**NDC1 Nucleoporin NDC1 in Gallus gallus**

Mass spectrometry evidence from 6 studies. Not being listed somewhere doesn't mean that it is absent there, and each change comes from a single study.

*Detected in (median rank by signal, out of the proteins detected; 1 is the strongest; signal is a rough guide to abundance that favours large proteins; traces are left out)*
• midbrain: rank 1900 of 5800 (1 study)
• DT40 cells: rank 2300 of 5100 (2 studies, 1800 to 2800)
• chondrogenic micromass culture: rank 2600 of 5900 (1 study)
• bursa of Fabricius (Gallus gallus with Reticuloendotheliosis virus): rank 3500 of 5600 (1 study)

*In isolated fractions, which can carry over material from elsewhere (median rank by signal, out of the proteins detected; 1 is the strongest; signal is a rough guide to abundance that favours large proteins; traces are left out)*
• DT40 cells, chromatin: rank 1500 of 5700 (1 study)

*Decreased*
• day 15 vs day 1 of chondrogenic culture — chondrogenic micromass cultures from chicken embryonic limb bud chondroprogenitor cells — 3.5x (n=3)
• day 6 vs day 1 of chondrogenic culture — chondrogenic micromass cultures from chicken embryonic limb bud chondroprogenitor cells — 2.1x (n=3)

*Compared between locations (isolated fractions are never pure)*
• migrasomes (collagen) vs cell body — Gallus gallus embryo cells — 2.4x higher (n=3)
• migrasomes (trypsin) vs cell body — Gallus gallus embryo cells — 2.9x higher (n=2)